Title: CHLRE_07g314650v5, Uncharacterized protein, Chlamydomonas reinhardtii

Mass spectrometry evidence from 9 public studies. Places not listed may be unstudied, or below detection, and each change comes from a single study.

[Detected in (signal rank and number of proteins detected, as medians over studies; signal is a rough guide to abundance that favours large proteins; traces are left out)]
  cultured cells  rank 1400 of 3400 (7 studies, 860 to 2200)

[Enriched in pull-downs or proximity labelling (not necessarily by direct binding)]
  anti-HA pull-downs from Chlamydomonas reinhardtii cells; HA-tagged uS3 pull-down (chloramphenicol) vs wild-type untagged control pull-down: 9.3x (n=3)
  anti-HA pull-downs of plastid ribosomes (uL5c-HA) from Chlamydomonas reinhardtii CC-1690 cells vs anti-HA pull-downs from Chlamydomonas reinhardtii CC-1690 cells without HA-tagged protein; uL5c-HA pull-down vs untagged control, both at 25 °C: 51x (n=3)
  anti-HA pull-downs of plastid ribosomes (uL5c-HA) from Chlamydomonas reinhardtii CC-1690 cells vs anti-HA pull-downs from Chlamydomonas reinhardtii CC-1690 cells without HA-tagged protein; uL5c-HA pull-down vs untagged control, both after 15 min at 40 °C: 16x (n=3)